**Mus musculus Pancreatic progenitor cell differentiation and proliferation factor (Ppdpf)**

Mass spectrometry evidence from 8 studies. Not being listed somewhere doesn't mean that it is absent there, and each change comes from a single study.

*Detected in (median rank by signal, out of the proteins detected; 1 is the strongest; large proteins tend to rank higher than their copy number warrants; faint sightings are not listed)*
• astrocytes [no. 1700 of 6200 (1 study)]
• C2C12 myotubes [no. 1900 of 5300 (2 studies, 1200 to 2700)]
• liver [no. 4500 of 6600 (1 study)]

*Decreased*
• C2C12 mouse myotubes; T-cadherin siRNA vs control siRNA: 1.6-fold (n=4)
• liver of adult mice fed a high-fat, high-fructose, high-cholesterol (HFFC) diet; arachidonic acid-rich ARASCO oil diet vs standard HFFC diet, in Faah S268D knock-in mice: 1.6-fold (n=7)
• primary hepatocytes isolated from liver of adult male C57BL/6NTac mice and 2D-cultured vs liver of adult male C57BL/6NTac mice; 24 h 2D culture of primary hepatocytes vs whole liver: quantified only in Liver (n=8)

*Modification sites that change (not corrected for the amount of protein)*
• S81 phosphorylation (Q9CR37): mouse 3T3-L1 adipocytes differentiated in culture; dexamethasone vs untreated, both insulin-stimulated: 3.4-fold higher (n=4)
• Y35 phosphorylation (Q9CR37): mouse 3T3-L1 adipocytes differentiated in culture; insulin (100 nM, 10 min) vs no insulin, in control cells: quantified only in control insulin (n=6)
• Y35 phosphorylation (Q9CR37): mouse 3T3-L1 adipocytes differentiated in culture; insulin (100 nM, 10 min) vs no insulin, in dexamethasone-treated cells: quantified only in dex insulin (n=4)
• Y35 phosphorylation (Q9CR37): mouse 3T3-L1 adipocytes differentiated in culture; dexamethasone vs untreated, both insulin-stimulated: 3.6-fold higher (n=4)